== Heart lipids in R92W troponin T mutant mice versus controls (negative-ion LC-MS) ==

The R92W mutation in cardiac troponin T, a thin-filament protein that regulates contraction, causes hypertrophic cardiomyopathy with a tendency to heart failure and sudden death. Whole hearts from mutant and control mice were excised 10 minutes after a saline injection and frozen within seconds. Their lipids were measured by LC-MS in negative-ion mode.

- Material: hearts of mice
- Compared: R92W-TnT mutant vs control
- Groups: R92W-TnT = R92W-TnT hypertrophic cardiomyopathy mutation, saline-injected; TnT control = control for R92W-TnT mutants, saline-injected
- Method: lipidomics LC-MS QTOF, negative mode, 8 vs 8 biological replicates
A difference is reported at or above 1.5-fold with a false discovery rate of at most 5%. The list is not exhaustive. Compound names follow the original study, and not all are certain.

Of 283 compounds compared, 20 were higher and 21 lower in “R92W-TnT” than in “TnT control”.

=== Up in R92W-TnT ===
- Cer 42:0	3.3-fold
- PG 44:11	2.7-fold
- PG 44:12	2.6-fold
- Cer 40:0;O2	2.4-fold
- Cer 34:2;O2	2.2-fold
- Cer 34:0;O2	2-fold
- Cer 42:1;O2	1.9-fold
- GlcCer 42:2;O2	1.9-fold
- Cer 18:1;O2/16:0	1.8-fold
- Cer 18:1;O2/24:0	1.8-fold
- Cer 34:1;O2	1.7-fold
- GlcCer 40:1;O2	1.7-fold
- Cer 33:1;O2	1.7-fold
- SM 42:0;O2	1.6-fold
- PE 18:0_22:4	1.6-fold
- GlcCer 41:1	1.6-fold
- LPC 18:2	1.6-fold
- LPC 18:1	1.6-fold
- LPE 16:0	1.5-fold
- PC 32:1	1.5-fold

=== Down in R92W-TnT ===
- CL 18:2_18:2_18:2_22:6	3.7-fold
- CL 18:2_22:6_18:2_22:6	3-fold
- CL 18:2_18:2_18:2_20:5	2.7-fold
- CL 18:2_20:3_18:2_22:6	2.7-fold
- CL 18:2_20:5_18:2_22:6	2.4-fold
- PG 40:6	2.3-fold
- CL 18:2_18:2_18:2_18:3	2.1-fold
- PC O-38:7	2-fold
- PC O-38:6	1.9-fold
- CL 18:1_20:3_18:2_22:6	1.8-fold
- PC 22:6_22:6	1.8-fold
- PC 40:8	1.7-fold
- CL 18:1_18:2_18:2_22:6	1.7-fold
- PE 18:2_22:6	1.7-fold
- PE O-42:7	1.7-fold
- NAPE 37:6	1.6-fold
- PC O-40:8	1.6-fold
- CL 18:2_18:2_18:2_20:3	1.6-fold
- PI 40:6	1.5-fold
- PC O-40:7	1.5-fold
- SM 38:1;O2	1.5-fold

Many ceramides and glucosylceramides, sphingolipids linked to cellular stress, are higher in the mutant hearts. Cardiolipins with docosahexaenoate, eicosapentaenoate or linoleate chains are lower, pointing to remodelling of the mitochondrial inner membrane. Several ether PCs are also lower.